**Danio rerio sorbs2a – Sorbin and SH3 domain-containing 2a**

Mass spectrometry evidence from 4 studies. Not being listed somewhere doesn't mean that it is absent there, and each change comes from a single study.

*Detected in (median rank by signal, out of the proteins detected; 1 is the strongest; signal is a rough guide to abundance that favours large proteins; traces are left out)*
* ventricle; #150 of 5000 (1 study)
* atrium; #320 of 5300 (1 study)
* heart ventricle; #130 of 440 (1 study)
* heart; #220 of 1200 (1 study)
* heart atrium; #450 of 830 (1 study)

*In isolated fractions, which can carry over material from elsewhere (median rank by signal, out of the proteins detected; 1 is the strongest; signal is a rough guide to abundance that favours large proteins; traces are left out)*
* heart ventricle, decellularized extracellular matrix; #76 of 360 (1 study)
* heart ventricle, half-decellularized extracellular matrix; #100 of 370 (1 study)

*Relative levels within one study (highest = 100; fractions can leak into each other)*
* fractions of heart ventricle: decellularized extracellular matrix 100, half-decellularized extracellular matrix 77, whole 49

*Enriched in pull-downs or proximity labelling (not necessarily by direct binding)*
* fully decellularized vs native whole ventricles — ventricles of adult zebrafish hearts — 2.1× (n=3)
* half-decellularized vs native whole ventricles — ventricles of adult zebrafish hearts — 1.6× (n=3)